**GWD1 (Alpha-glucan water dikinase 1, chloroplastic), Arabidopsis thaliana**

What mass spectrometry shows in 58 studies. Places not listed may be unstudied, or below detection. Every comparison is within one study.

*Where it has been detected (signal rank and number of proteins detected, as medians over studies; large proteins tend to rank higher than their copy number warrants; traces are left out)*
leaf epidermis: #430 of 3700 (1 study)
leaf epidermis (Arabidopsis thaliana with Fusarium graminearum): #440 of 3600 (1 study)
leaf: #370 of 2300 (16 studies, middle half 250 to 690)
rosette: #440 of 2500 (5 studies, 320 to 670)
seedling: #770 of 4200 (16 studies, middle half 370 to 1100)
whole plant: #910 of 4600 (5 studies, 360 to 4100)
shoot: #900 of 4400 (5 studies, 560 to 2400)
seedling (Arabidopsis thaliana with Actinacidiphila bryophytorum): #1000 of 2400 (1 study)
seedling (Arabidopsis thaliana with Actinacidiphila cocklensis): #1100 of 2400 (1 study)
cell suspension culture: #1700 of 4800 (1 study)
root: #3300 of 5700 (4 studies, 1400 to 3700)
cultured cells: #3400 of 5100 (2 studies, 2300 to 4600)
seed: #4400 of 7800 (1 study)

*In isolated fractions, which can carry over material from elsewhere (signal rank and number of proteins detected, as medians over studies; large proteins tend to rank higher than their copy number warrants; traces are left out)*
leaf, chloroplasts: #91 of 1400 (1 study)
cotyledon, soluble fraction: #210 of 1800 (1 study)
leaf, ammonium sulfate fraction: #200 of 1300 (1 study)
chloroplasts: #480 of 3700 (1 study)
leaf, apoplastic fluid: #300 of 1300 (1 study)
leaf, cell wall: #450 of 2300 (1 study)
inflorescence, nuclei-enriched extract: #740 of 3200 (1 study)

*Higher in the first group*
seeds of Arabidopsis thaliana accession Col-0; imbibed (48 h) vs after-ripened seeds, monosomal fraction: 4.8-fold (n=3)
seeds of Arabidopsis thaliana accession Col-0; imbibed (48 h) vs freshly harvested seeds, polysomal fraction: 8.6-fold (n=3)
Arabidopsis thaliana cell suspension cultures; light-grown vs dark-grown: 1.7-fold (n=4)
Arabidopsis thaliana plants; nitrogen starvation vs control with nitrogen, in atg7 knockout: 1.5-fold (n=4)

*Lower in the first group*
seeds of Arabidopsis thaliana accession Cvi-0 vs seeds of Arabidopsis thaliana accession Col-0; Cvi-0 vs Col-0, imbibed seeds, monosomal fraction: 5.8-fold (n=3)
seeds of Arabidopsis thaliana accession Cvi-0 vs seeds of Arabidopsis thaliana accession Col-0; Cvi-0 vs Col-0, imbibed seeds, polysomal fraction: 7.3-fold (n=3)
6-day-old Arabidopsis thaliana Col-0 seedlings; lincomycin vs untreated, in Col-0: 2.5-fold (n=3)
Arabidopsis thaliana Col-0 plants; carbon starvation vs control with carbon: 1.5-fold (n=4)
Arabidopsis thaliana plants; carbon starvation vs control with carbon, in atg7 knockout: 1.7-fold (n=4)

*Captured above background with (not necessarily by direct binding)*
streptavidin pull-downs of biotinylated proteins from Arabidopsis thaliana seedlings; Turbo-FMT pull-down vs Turbo-YFP pull-down: 11-fold (n=3)